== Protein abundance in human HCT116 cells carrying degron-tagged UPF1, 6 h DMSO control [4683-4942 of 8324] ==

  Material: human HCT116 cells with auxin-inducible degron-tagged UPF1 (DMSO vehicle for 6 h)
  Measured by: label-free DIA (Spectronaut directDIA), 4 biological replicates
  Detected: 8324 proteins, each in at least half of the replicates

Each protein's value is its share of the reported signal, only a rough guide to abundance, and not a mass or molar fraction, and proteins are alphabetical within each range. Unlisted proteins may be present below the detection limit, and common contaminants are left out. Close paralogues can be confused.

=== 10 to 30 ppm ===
{"Gene name": "A0A087WZ62", "Accession": "A0A087WZ62", "Protein": "Mannosyltransferase"}
{"Gene name": "ACOT11", "Accession": "Q8WXI4", "Protein": "Acyl-coenzyme A thioesterase 11"}
{"Gene name": "ACOX3", "Accession": "O15254", "Protein": "Peroxisomal acyl-coenzyme A oxidase 3"}
{"Gene name": "ACTR5", "Accession": "Q9H9F9", "Protein": "Actin-related protein 5"}
{"Gene name": "ADA", "Accession": "P00813", "Protein": "Adenosine deaminase"}
{"Gene name": "AGAP3", "Accession": "Q96P47", "Protein": "Arf-GAP with GTPase, ANK repeat and PH domain-containing protein 3"}
{"Gene name": "AGTRAP", "Accession": "Q6RW13", "Protein": "Type-1 angiotensin II receptor-associated protein"}
{"Gene name": "AKAP17A", "Accession": "Q02040", "Protein": "A-kinase anchor protein 17A"}
{"Gene name": "AKAP9", "Accession": "Q99996", "Protein": "A-kinase anchor protein 9"}
{"Gene name": "ALAS1", "Accession": "P13196", "Protein": "5-aminolevulinate synthase, non-specific, mitochondrial"}
{"Gene name": "ALKBH2", "Accession": "Q6NS38", "Protein": "DNA oxidative demethylase ALKBH2"}
{"Gene name": "AMOTL1", "Accession": "Q8IY63", "Protein": "Angiomotin-like protein 1"}
{"Gene name": "ANAPC13", "Accession": "Q9BS18", "Protein": "Anaphase-promoting complex subunit 13"}
{"Gene name": "ANKMY2", "Accession": "Q8IV38", "Protein": "Ankyrin repeat and MYND domain-containing protein 2"}
{"Gene name": "AP1S1", "Accession": "P61966", "Protein": "AP-1 complex subunit sigma-1A"}
{"Gene name": "APLP2", "Accession": "Q06481", "Protein": "Amyloid beta precursor like protein 2"}
{"Gene name": "ARFIP2", "Accession": "P53365", "Protein": "Arfaptin-2"}
{"Gene name": "ARHGAP27", "Accession": "Q6ZUM4", "Protein": "Rho GTPase-activating protein 27"}
{"Gene name": "ARHGEF18", "Accession": "Q6ZSZ5", "Protein": "Rho guanine nucleotide exchange factor 18"}
{"Gene name": "ARHGEF40", "Accession": "Q8TER5", "Protein": "Rho guanine nucleotide exchange factor 40"}
{"Gene name": "ARMC6", "Accession": "Q6NXE6", "Protein": "Armadillo repeat-containing protein 6"}
{"Gene name": "ASL", "Accession": "P04424", "Protein": "Argininosuccinate lyase"}
{"Gene name": "ATP11A", "Accession": "P98196", "Protein": "Phospholipid-transporting ATPase IH"}
{"Gene name": "ATP13A3", "Accession": "Q9H7F0", "Protein": "Polyamine-transporting ATPase 13A3"}
{"Gene name": "AVEN", "Accession": "Q9NQS1", "Protein": "Cell death regulator Aven"}
{"Gene name": "AXL", "Accession": "P30530", "Protein": "Tyrosine-protein kinase receptor UFO"}
{"Gene name": "B3GNT2", "Accession": "Q9NY97", "Protein": "N-acetyllactosaminide beta-1,3-N-acetylglucosaminyltransferase 2"}
{"Gene name": "BABAM1", "Accession": "Q9NWV8", "Protein": "BRISC and BRCA1-A complex member 1"}
{"Gene name": "BRPF1", "Accession": "P55201", "Protein": "Peregrin"}
{"Gene name": "C10orf88", "Accession": "C10orf88_NMDRHT00042729_111_1445_NMDRHT0", "Protein": ""}
{"Gene name": "C18orf32", "Accession": "Q8TCD1", "Protein": "UPF0729 protein C18orf32"}
{"Gene name": "C2CD5", "Accession": "Q86YS7", "Protein": "C2 domain-containing protein 5"}
{"Gene name": "C6orf132", "Accession": "Q5T0Z8", "Protein": "Uncharacterized protein C6orf132"}
{"Gene name": "CACUL1", "Accession": "Q86Y37", "Protein": "CDK2-associated and cullin domain-containing protein 1"}
{"Gene name": "CARMIL2", "Accession": "Q6F5E8", "Protein": "Capping protein, Arp2/3 and myosin-I linker protein 2"}
{"Gene name": "CBX4", "Accession": "O00257", "Protein": "E3 SUMO-protein ligase CBX4"}
{"Gene name": "CCDC43", "Accession": "Q96MW1", "Protein": "Coiled-coil domain-containing protein 43"}
{"Gene name": "CDK18", "Accession": "Q07002", "Protein": "Cyclin-dependent kinase 18"}
{"Gene name": "CEP131", "Accession": "Q9UPN4", "Protein": "Centrosomal protein of 131 kDa"}
{"Gene name": "CEP55", "Accession": "Q53EZ4", "Protein": "Centrosomal protein of 55 kDa"}
{"Gene name": "CEP85", "Accession": "Q6P2H3", "Protein": "Centrosomal protein of 85 kDa"}
{"Gene name": "CETN3", "Accession": "O15182", "Protein": "Centrin-3"}
{"Gene name": "CGGBP1", "Accession": "Q9UFW8", "Protein": "CGG triplet repeat-binding protein 1"}
{"Gene name": "CHEK2", "Accession": "O96017", "Protein": "Serine/threonine-protein kinase Chk2"}
{"Gene name": "CMTR1", "Accession": "Q8N1G2", "Protein": "Cap-specific mRNA (nucleoside-2'-O-)-methyltransferase 1"}
{"Gene name": "COMMD3-BMI1", "Accession": "R4GMX3", "Protein": "COMMD3-BMI1 readthrough"}
{"Gene name": "COMMD6", "Accession": "Q7Z4G1", "Protein": "COMM domain-containing protein 6"}
{"Gene name": "COMMD8", "Accession": "Q9NX08", "Protein": "COMM domain-containing protein 8"}
{"Gene name": "COQ5", "Accession": "Q5HYK3", "Protein": "2-methoxy-6-polyprenyl-1,4-benzoquinol methylase, mitochondrial"}
{"Gene name": "COQ8A", "Accession": "Q8NI60", "Protein": "Atypical kinase COQ8A, mitochondrial"}
{"Gene name": "CRELD1", "Accession": "Q96HD1", "Protein": "Protein disulfide isomerase CRELD1"}
{"Gene name": "CSNK1E", "Accession": "P49674", "Protein": "Casein kinase I isoform epsilon"}
{"Gene name": "CST3", "Accession": "P01034", "Protein": "Cystatin-C"}
{"Gene name": "CTTNBP2NL", "Accession": "Q9P2B4", "Protein": "CTTNBP2 N-terminal-like protein"}
{"Gene name": "CUEDC1", "Accession": "Q9NWM3", "Protein": "CUE domain-containing protein 1"}
{"Gene name": "CUEDC2", "Accession": "Q9H467", "Protein": "CUE domain-containing protein 2"}
{"Gene name": "CYP2S1", "Accession": "Q96SQ9", "Protein": "Cytochrome P450 2S1"}
{"Gene name": "CYP4F11", "Accession": "Q9HBI6", "Protein": "Cytochrome P450 4F11"}
{"Gene name": "D2HGDH", "Accession": "Q8N465", "Protein": "D-2-hydroxyglutarate dehydrogenase, mitochondrial"}
{"Gene name": "DECR2", "Accession": "Q9NUI1", "Protein": "Peroxisomal 2,4-dienoyl-CoA reductase [(3E)-enoyl-CoA-producing]"}
{"Gene name": "DHX35", "Accession": "Q9H5Z1", "Protein": "Probable ATP-dependent RNA helicase DHX35"}
{"Gene name": "DNAJC21", "Accession": "Q5F1R6", "Protein": "DnaJ homolog subfamily C member 21"}
{"Gene name": "DNTTIP1", "Accession": "Q9H147", "Protein": "Deoxynucleotidyltransferase terminal-interacting protein 1"}
{"Gene name": "DUSP3", "Accession": "P51452", "Protein": "Dual specificity protein phosphatase 3"}
{"Gene name": "EEF1A1P13", "Accession": "EEF1A1P13_NMDRHT00316377_56_1441_NMDRHT0", "Protein": ""}
{"Gene name": "EFL1", "Accession": "Q7Z2Z2", "Protein": "Elongation factor-like GTPase 1"}
{"Gene name": "EIF2B3", "Accession": "Q9NR50", "Protein": "Translation initiation factor eIF2B subunit gamma"}
{"Gene name": "ELF1", "Accession": "P32519", "Protein": "ETS-related transcription factor Elf-1"}
{"Gene name": "EPB41L5", "Accession": "Q9HCM4", "Protein": "Band 4.1-like protein 5"}
{"Gene name": "ERBB2", "Accession": "P04626", "Protein": "Receptor tyrosine-protein kinase erbB-2"}
{"Gene name": "ERICH5", "Accession": "Q6P6B1", "Protein": "Glutamate-rich protein 5"}
{"Gene name": "ETFDH", "Accession": "Q16134", "Protein": "Electron transfer flavoprotein-ubiquinone oxidoreductase, mitochondrial"}
{"Gene name": "EXT2", "Accession": "Q93063", "Protein": "Exostosin-2"}
{"Gene name": "FARP2", "Accession": "O94887", "Protein": "FERM, ARHGEF and pleckstrin domain-containing protein 2"}
{"Gene name": "FARS2", "Accession": "O95363", "Protein": "Phenylalanine--tRNA ligase, mitochondrial"}
{"Gene name": "FBXO11", "Accession": "Q86XK2", "Protein": "F-box only protein 11"}
{"Gene name": "FBXO30", "Accession": "Q8TB52", "Protein": "F-box only protein 30"}
{"Gene name": "FGD4", "Accession": "Q96M96", "Protein": "FYVE, RhoGEF and PH domain-containing protein 4"}
{"Gene name": "FHIT", "Accession": "P49789", "Protein": "Bis(5'-adenosyl)-triphosphatase"}
{"Gene name": "FOXJ3", "Accession": "Q9UPW0", "Protein": "Forkhead box protein J3"}
{"Gene name": "FTSJ1", "Accession": "Q9UET6", "Protein": "tRNA (cytidine(32)/guanosine(34)-2'-O)-methyltransferase"}
{"Gene name": "FYTTD1", "Accession": "Q96QD9", "Protein": "UAP56-interacting factor"}
{"Gene name": "GALM", "Accession": "Q96C23", "Protein": "Galactose mutarotase"}
{"Gene name": "GCC1", "Accession": "Q96CN9", "Protein": "GRIP and coiled-coil domain-containing protein 1"}
{"Gene name": "GEMIN2", "Accession": "O14893", "Protein": "Gem-associated protein 2"}
{"Gene name": "GFM2", "Accession": "Q969S9", "Protein": "Ribosome-releasing factor 2, mitochondrial"}
{"Gene name": "GGT1", "Accession": "P19440", "Protein": "Glutathione hydrolase 1 proenzyme"}
{"Gene name": "GLB1L2", "Accession": "Q8IW92", "Protein": "Beta-galactosidase-1-like protein 2"}
{"Gene name": "GMEB2", "Accession": "Q9UKD1", "Protein": "Glucocorticoid modulatory element-binding protein 2"}
{"Gene name": "GMNN", "Accession": "O75496", "Protein": "Geminin"}
{"Gene name": "GPRIN1", "Accession": "Q7Z2K8", "Protein": "G protein-regulated inducer of neurite outgrowth 1"}
{"Gene name": "GSTT2B", "Accession": "P0CG30", "Protein": "Glutathione S-transferase theta-2B"}
{"Gene name": "GTF2H3", "Accession": "Q13889", "Protein": "General transcription factor IIH subunit 3"}
{"Gene name": "GTPBP8", "Accession": "Q8N3Z3", "Protein": "GTP-binding protein 8"}
{"Gene name": "GUK1", "Accession": "Q16774", "Protein": "Guanylate kinase"}
{"Gene name": "HEATR3", "Accession": "Q7Z4Q2", "Protein": "HEAT repeat-containing protein 3"}
{"Gene name": "HID1", "Accession": "Q8IV36", "Protein": "Protein HID1"}
{"Gene name": "HMG20B", "Accession": "Q9P0W2", "Protein": "SWI/SNF-related matrix-associated actin-dependent regulator of chromatin subfamily E member 1-related"}
{"Gene name": "HSP90AB3P", "Accession": "Q58FF7", "Protein": "Putative heat shock protein HSP 90-beta-3"}
{"Gene name": "HSPA9P1", "Accession": "HSPA9P1_NMDRHT00238939_1363_1443_NMDRHT0", "Protein": ""}
{"Gene name": "IQGAP3", "Accession": "Q86VI3", "Protein": "Ras GTPase-activating-like protein IQGAP3"}
{"Gene name": "ISCA1", "Accession": "Q9BUE6", "Protein": "Iron-sulfur cluster assembly 1 homolog, mitochondrial"}
{"Gene name": "ITM2C", "Accession": "Q9NQX7", "Protein": "Integral membrane protein 2C"}
{"Gene name": "JAK1", "Accession": "P23458", "Protein": "Tyrosine-protein kinase JAK1"}
{"Gene name": "JMJD1C", "Accession": "Q15652", "Protein": "Probable JmjC domain-containing histone demethylation protein 2C"}
{"Gene name": "KALRN", "Accession": "O60229", "Protein": "Kalirin"}
{"Gene name": "KANSL1", "Accession": "Q7Z3B3", "Protein": "KAT8 regulatory NSL complex subunit 1"}
{"Gene name": "KAT6A", "Accession": "Q92794", "Protein": "Histone acetyltransferase KAT6A"}
{"Gene name": "KCNH2", "Accession": "Q12809", "Protein": "Voltage-gated inwardly rectifying potassium channel KCNH2"}
{"Gene name": "KMT2A", "Accession": "Q03164", "Protein": "Histone-lysine N-methyltransferase 2A"}
{"Gene name": "KMT2C", "Accession": "Q8NEZ4", "Protein": "Histone-lysine N-methyltransferase 2C"}
{"Gene name": "LONP2", "Accession": "Q86WA8", "Protein": "Lon protease homolog 2, peroxisomal"}
{"Gene name": "LRRC40", "Accession": "Q9H9A6", "Protein": "Leucine-rich repeat-containing protein 40"}
{"Gene name": "MAN1A1", "Accession": "P33908", "Protein": "Mannosyl-oligosaccharide 1,2-alpha-mannosidase IA"}
{"Gene name": "MAN1B1", "Accession": "Q9UKM7", "Protein": "Endoplasmic reticulum mannosyl-oligosaccharide 1,2-alpha-mannosidase"}
{"Gene name": "MARVELD1", "Accession": "Q9BSK0", "Protein": "MARVEL domain-containing protein 1"}
{"Gene name": "MCCC1", "Accession": "Q96RQ3", "Protein": "Methylcrotonoyl-CoA carboxylase subunit alpha, mitochondrial"}
{"Gene name": "MED17", "Accession": "Q9NVC6", "Protein": "Mediator of RNA polymerase II transcription subunit 17"}
{"Gene name": "MED20", "Accession": "Q9H944", "Protein": "Mediator of RNA polymerase II transcription subunit 20"}
{"Gene name": "MFN1", "Accession": "Q8IWA4", "Protein": "Mitofusin-1"}
{"Gene name": "MSRB2", "Accession": "Q9Y3D2", "Protein": "Methionine-R-sulfoxide reductase B2, mitochondrial"}
{"Gene name": "MT1E", "Accession": "P04732", "Protein": "Metallothionein-1E"}
{"Gene name": "MTARC1", "Accession": "Q5VT66", "Protein": "Mitochondrial amidoxime-reducing component 1"}
{"Gene name": "MTARC2", "Accession": "Q969Z3", "Protein": "Mitochondrial amidoxime reducing component 2"}
{"Gene name": "MTERF4", "Accession": "Q7Z6M4", "Protein": "Transcription termination factor 4, mitochondrial"}
{"Gene name": "MTG2", "Accession": "Q9H4K7", "Protein": "Mitochondrial ribosome-associated GTPase 2"}
{"Gene name": "MZT2B", "Accession": "Q6NZ67", "Protein": "Mitotic-spindle organizing protein 2B"}
{"Gene name": "NAA38", "Accession": "Q9BRA0", "Protein": "N-alpha-acetyltransferase 38, NatC auxiliary subunit"}
{"Gene name": "NABP2", "Accession": "Q9BQ15", "Protein": "SOSS complex subunit B1"}
{"Gene name": "NADK2", "Accession": "Q4G0N4", "Protein": "NAD kinase 2, mitochondrial"}
{"Gene name": "NAGA", "Accession": "P17050", "Protein": "Alpha-N-acetylgalactosaminidase"}
{"Gene name": "NCAPH2", "Accession": "Q6IBW4", "Protein": "Condensin-2 complex subunit H2"}
{"Gene name": "NDUFAF1", "Accession": "Q9Y375", "Protein": "Complex I intermediate-associated protein 30, mitochondrial"}
{"Gene name": "NFIA", "Accession": "Q12857", "Protein": "Nuclear factor 1 A-type"}
{"Gene name": "NIPSNAP3A", "Accession": "Q9UFN0", "Protein": "Protein NipSnap homolog 3A"}
{"Gene name": "NME6", "Accession": "O75414", "Protein": "Nucleoside diphosphate kinase 6"}
{"Gene name": "NOTCH1", "Accession": "P46531", "Protein": "Neurogenic locus notch homolog protein 1"}
{"Gene name": "NOTCH2", "Accession": "Q04721", "Protein": "Neurogenic locus notch homolog protein 2"}
{"Gene name": "NR2C2", "Accession": "P49116", "Protein": "Nuclear receptor subfamily 2 group C member 2"}
{"Gene name": "NTHL1", "Accession": "P78549", "Protein": "Endonuclease III-like protein 1"}
{"Gene name": "NVL", "Accession": "O15381", "Protein": "Nuclear valosin-containing protein-like"}
{"Gene name": "OMA1", "Accession": "Q96E52", "Protein": "Metalloendopeptidase OMA1, mitochondrial"}
{"Gene name": "OSTF1", "Accession": "Q92882", "Protein": "Osteoclast-stimulating factor 1"}
{"Gene name": "OTULIN", "Accession": "Q96BN8", "Protein": "Ubiquitin thioesterase otulin"}
{"Gene name": "PANK4", "Accession": "Q9NVE7", "Protein": "4'-phosphopantetheine phosphatase"}
{"Gene name": "PARD3", "Accession": "Q8TEW0", "Protein": "Partitioning defective 3 homolog"}
{"Gene name": "PARG", "Accession": "Q86W56", "Protein": "Poly(ADP-ribose) glycohydrolase"}
{"Gene name": "PATJ", "Accession": "Q8NI35", "Protein": "InaD-like protein"}
{"Gene name": "PATZ1", "Accession": "Q9HBE1", "Protein": "POZ-, AT hook-, and zinc finger-containing protein 1"}
{"Gene name": "PEX16", "Accession": "Q9Y5Y5", "Protein": "Peroxisomal membrane protein PEX16"}
{"Gene name": "PEX3", "Accession": "P56589", "Protein": "Peroxisomal biogenesis factor 3"}
{"Gene name": "PFKFB3", "Accession": "Q16875", "Protein": "6-phosphofructo-2-kinase/fructose-2,6-bisphosphatase 3"}
{"Gene name": "PHF20L1", "Accession": "A8MW92", "Protein": "PHD finger protein 20-like protein 1"}
{"Gene name": "PHF8", "Accession": "Q9UPP1", "Protein": "Histone lysine demethylase PHF8"}
{"Gene name": "PI4KA", "Accession": "P42356", "Protein": "Phosphatidylinositol 4-kinase alpha"}
{"Gene name": "PIEZO1", "Accession": "Q92508", "Protein": "Piezo-type mechanosensitive ion channel component 1"}
{"Gene name": "PIK3R4", "Accession": "Q99570", "Protein": "Phosphoinositide 3-kinase regulatory subunit 4"}
{"Gene name": "PIP4P1", "Accession": "Q86T03", "Protein": "Type 1 phosphatidylinositol 4,5-bisphosphate 4-phosphatase"}
{"Gene name": "PLAUR", "Accession": "Q03405", "Protein": "Urokinase plasminogen activator surface receptor"}
{"Gene name": "PLCG2", "Accession": "P16885", "Protein": "1-phosphatidylinositol 4,5-bisphosphate phosphodiesterase gamma-2"}
{"Gene name": "PLIN2", "Accession": "Q99541", "Protein": "Perilipin-2"}
{"Gene name": "PMVK", "Accession": "Q15126", "Protein": "Phosphomevalonate kinase"}
{"Gene name": "PNPLA2", "Accession": "Q96AD5", "Protein": "Patatin-like phospholipase domain-containing protein 2"}
{"Gene name": "POMGNT1", "Accession": "Q8WZA1", "Protein": "Protein O-linked-mannose beta-1,2-N-acetylglucosaminyltransferase 1"}
{"Gene name": "POMGNT2", "Accession": "Q8NAT1", "Protein": "Protein O-linked-mannose beta-1,4-N-acetylglucosaminyltransferase 2"}
{"Gene name": "POU2F1", "Accession": "P14859", "Protein": "POU domain, class 2, transcription factor 1"}
{"Gene name": "PPM1B", "Accession": "O75688", "Protein": "Protein phosphatase 1B"}
{"Gene name": "PPP4R1", "Accession": "Q8TF05", "Protein": "Serine/threonine-protein phosphatase 4 regulatory subunit 1"}
{"Gene name": "PRKAG1", "Accession": "P54619", "Protein": "5'-AMP-activated protein kinase subunit gamma-1"}
{"Gene name": "PROM1", "Accession": "O43490", "Protein": "Prominin-1"}
{"Gene name": "PSMG3", "Accession": "Q9BT73", "Protein": "Proteasome assembly chaperone 3"}
{"Gene name": "PTBP2", "Accession": "Q9UKA9", "Protein": "Polypyrimidine tract-binding protein 2"}
{"Gene name": "PTPN12", "Accession": "Q05209", "Protein": "Tyrosine-protein phosphatase non-receptor type 12"}
{"Gene name": "PTPRF", "Accession": "P10586", "Protein": "Receptor-type tyrosine-protein phosphatase F"}
{"Gene name": "PURB", "Accession": "Q96QR8", "Protein": "Transcriptional regulator protein Pur-beta"}
{"Gene name": "PUSL1", "Accession": "Q8N0Z8", "Protein": "tRNA pseudouridine synthase-like 1"}
{"Gene name": "PXMP2", "Accession": "Q9NR77", "Protein": "Peroxisomal membrane protein 2"}
{"Gene name": "RAB11A", "Accession": "P62491", "Protein": "Ras-related protein Rab-11A"}
{"Gene name": "RAB33B", "Accession": "Q9H082", "Protein": "Ras-related protein Rab-33B"}
{"Gene name": "RAP2C", "Accession": "Q9Y3L5", "Protein": "Ras-related protein Rap-2c"}
{"Gene name": "RASA1", "Accession": "P20936", "Protein": "Ras GTPase-activating protein 1"}
{"Gene name": "RBM45", "Accession": "Q8IUH3", "Protein": "RNA-binding protein 45"}
{"Gene name": "RBMS1P1", "Accession": "RBMS1P1_NMDRHT00090621_26_1237_NMDRHT000", "Protein": ""}
{"Gene name": "RBPJ", "Accession": "Q06330", "Protein": "Recombining binding protein suppressor of hairless"}
{"Gene name": "RIPK2", "Accession": "O43353", "Protein": "Receptor-interacting serine/threonine-protein kinase 2"}
{"Gene name": "RMND1", "Accession": "Q9NWS8", "Protein": "Required for meiotic nuclear division protein 1 homolog"}
{"Gene name": "RNASEH2A", "Accession": "O75792", "Protein": "Ribonuclease H2 subunit A"}
{"Gene name": "RNASEH2C", "Accession": "Q8TDP1", "Protein": "Ribonuclease H2 subunit C"}
{"Gene name": "RRAGA", "Accession": "Q7L523", "Protein": "Ras-related GTP-binding protein A"}
{"Gene name": "RSBN1L", "Accession": "Q6PCB5", "Protein": "Lysine-specific demethylase RSBN1L"}
{"Gene name": "SDHAF3", "Accession": "Q9NRP4", "Protein": "Succinate dehydrogenase assembly factor 3, mitochondrial"}
{"Gene name": "SEC11C", "Accession": "Q9BY50", "Protein": "Signal peptidase complex catalytic subunit SEC11C"}
{"Gene name": "SELENOO", "Accession": "Q9BVL4", "Protein": "Protein adenylyltransferase SelO, mitochondrial"}
{"Gene name": "SETD2", "Accession": "Q9BYW2", "Protein": "Histone-lysine N-methyltransferase SETD2"}
{"Gene name": "SH3GLB1", "Accession": "Q9Y371", "Protein": "Endophilin-B1"}
{"Gene name": "SIL1", "Accession": "Q9H173", "Protein": "Nucleotide exchange factor SIL1"}
{"Gene name": "SLC12A4", "Accession": "Q9UP95", "Protein": "Solute carrier family 12 member 4"}
{"Gene name": "SLC15A4", "Accession": "Q8N697", "Protein": "Solute carrier family 15 member 4"}
{"Gene name": "SLC20A2", "Accession": "Q08357", "Protein": "Sodium-dependent phosphate transporter 2"}
{"Gene name": "SLC27A6", "Accession": "Q9Y2P4", "Protein": "Long-chain fatty acid transport protein 6"}
{"Gene name": "SLC30A9", "Accession": "Q6PML9", "Protein": "Proton-coupled zinc antiporter SLC30A9, mitochondrial"}
{"Gene name": "SLC43A3", "Accession": "Q8NBI5", "Protein": "Equilibrative nucleobase transporter 1"}
{"Gene name": "SMC6", "Accession": "Q96SB8", "Protein": "Structural maintenance of chromosomes protein 6"}
{"Gene name": "SMDT1", "Accession": "Q9H4I9", "Protein": "Essential MCU regulator, mitochondrial"}
{"Gene name": "SMG1", "Accession": "Q96Q15", "Protein": "Serine/threonine-protein kinase SMG1"}
{"Gene name": "SMG9", "Accession": "Q9H0W8", "Protein": "Nonsense-mediated mRNA decay factor SMG9"}
{"Gene name": "SMIM12", "Accession": "Q96EX1", "Protein": "Small integral membrane protein 12"}
{"Gene name": "SNX4", "Accession": "O95219", "Protein": "Sorting nexin-4"}
{"Gene name": "SPNS1", "Accession": "Q9H2V7", "Protein": "Protein spinster homolog 1"}
{"Gene name": "SRGAP2", "Accession": "O75044", "Protein": "SLIT-ROBO Rho GTPase-activating protein 2"}
{"Gene name": "STIL", "Accession": "Q15468", "Protein": "SCL-interrupting locus protein"}
{"Gene name": "STX17", "Accession": "P56962", "Protein": "Syntaxin-17"}
{"Gene name": "SYNGR1", "Accession": "O43759", "Protein": "Synaptogyrin-1"}
{"Gene name": "TAB1", "Accession": "Q15750", "Protein": "TGF-beta-activated kinase 1 and MAP3K7-binding protein 1"}
{"Gene name": "TADA3", "Accession": "O75528", "Protein": "Transcriptional adapter 3"}
{"Gene name": "TAF10", "Accession": "Q12962", "Protein": "Transcription initiation factor TFIID subunit 10"}
{"Gene name": "TBCC", "Accession": "Q15814", "Protein": "Tubulin-specific chaperone C"}
{"Gene name": "TCF20", "Accession": "Q9UGU0", "Protein": "Transcription factor 20"}
{"Gene name": "TEAD1", "Accession": "P28347", "Protein": "Transcriptional enhancer factor TEF-1"}
{"Gene name": "TGIF1", "Accession": "Q15583", "Protein": "Homeobox protein TGIF1"}
{"Gene name": "TIMM10B", "Accession": "Q9Y5J6", "Protein": "Mitochondrial import inner membrane translocase subunit Tim10 B"}
{"Gene name": "TMEM183A", "Accession": "Q8IXX5", "Protein": "Transmembrane protein 183A"}
{"Gene name": "TMEM184A", "Accession": "Q6ZMB5", "Protein": "Transmembrane protein 184A"}
{"Gene name": "TMEM68", "Accession": "Q96MH6", "Protein": "DGAT1/2-independent enzyme synthesizing storage lipids"}
{"Gene name": "TP53BP2", "Accession": "Q13625", "Protein": "Apoptosis-stimulating of p53 protein 2"}
{"Gene name": "TRAPPC9", "Accession": "Q96Q05", "Protein": "Trafficking protein particle complex subunit 9"}
{"Gene name": "TRIM24", "Accession": "O15164", "Protein": "Transcription intermediary factor 1-alpha"}
{"Gene name": "TRIM32", "Accession": "Q13049", "Protein": "E3 ubiquitin-protein ligase TRIM32"}
{"Gene name": "TRIP11", "Accession": "Q15643", "Protein": "Thyroid receptor-interacting protein 11"}
{"Gene name": "TRMU", "Accession": "O75648", "Protein": "Mitochondrial tRNA-specific 2-thiouridylase 1"}
{"Gene name": "TSC22D4", "Accession": "Q9Y3Q8", "Protein": "TSC22 domain family protein 4"}
{"Gene name": "TSEN54", "Accession": "Q7Z6J9", "Protein": "tRNA-splicing endonuclease subunit Sen54"}
{"Gene name": "TSPAN13", "Accession": "O95857", "Protein": "Tetraspanin-13"}
{"Gene name": "TSPAN3", "Accession": "O60637", "Protein": "Tetraspanin-3"}
{"Gene name": "TSPAN5", "Accession": "P62079", "Protein": "Tetraspanin-5"}
{"Gene name": "TSPAN9", "Accession": "O75954", "Protein": "Tetraspanin-9"}
{"Gene name": "TTK", "Accession": "P33981", "Protein": "Dual specificity protein kinase TTK"}
{"Gene name": "TUT1", "Accession": "Q9H6E5", "Protein": "Speckle targeted PIP5K1A-regulated poly(A) polymerase"}
{"Gene name": "TWNK", "Accession": "Q96RR1", "Protein": "Twinkle mtDNA helicase"}
{"Gene name": "UBE2J1", "Accession": "Q9Y385", "Protein": "Ubiquitin-conjugating enzyme E2 J1"}
{"Gene name": "USE1", "Accession": "Q9NZ43", "Protein": "Vesicle transport protein USE1"}
{"Gene name": "USF2", "Accession": "Q15853", "Protein": "Upstream stimulatory factor 2"}
{"Gene name": "USP48", "Accession": "Q86UV5", "Protein": "Ubiquitin carboxyl-terminal hydrolase 48"}
{"Gene name": "UTRN", "Accession": "P46939", "Protein": "Utrophin"}
{"Gene name": "UXS1", "Accession": "Q8NBZ7", "Protein": "UDP-glucuronic acid decarboxylase 1"}
{"Gene name": "VAC14", "Accession": "Q08AM6", "Protein": "Protein VAC14 homolog"}
{"Gene name": "VIM", "Accession": "P08670", "Protein": "Vimentin"}
{"Gene name": "VPS16", "Accession": "Q9H269", "Protein": "Vacuolar protein sorting-associated protein 16 homolog"}
{"Gene name": "VPS51", "Accession": "Q9UID3", "Protein": "Vacuolar protein sorting-associated protein 51 homolog"}
{"Gene name": "WASHC4", "Accession": "Q2M389", "Protein": "WASH complex subunit 4"}
{"Gene name": "WASHC5", "Accession": "Q12768", "Protein": "WASH complex subunit 5"}
{"Gene name": "WDR6", "Accession": "Q9NNW5", "Protein": "tRNA (34-2'-O)-methyltransferase regulator WDR6"}
{"Gene name": "WIZ", "Accession": "O95785", "Protein": "Protein Wiz"}
{"Gene name": "WWP2", "Accession": "O00308", "Protein": "NEDD4-like E3 ubiquitin-protein ligase WWP2"}
{"Gene name": "YEATS4", "Accession": "O95619", "Protein": "YEATS domain-containing protein 4"}
{"Gene name": "ZC3H6", "Accession": "P61129", "Protein": "Zinc finger CCCH domain-containing protein 6"}
{"Gene name": "ZC3H7B", "Accession": "Q9UGR2", "Protein": "Zinc finger CCCH domain-containing protein 7B"}
{"Gene name": "ZGRF1", "Accession": "Q86YA3", "Protein": "5'-3' DNA helicase ZGRF1"}
{"Gene name": "ZHX1", "Accession": "Q9UKY1", "Protein": "Zinc fingers and homeoboxes protein 1"}
{"Gene name": "ZNF687", "Accession": "Q8N1G0", "Protein": "Zinc finger protein 687"}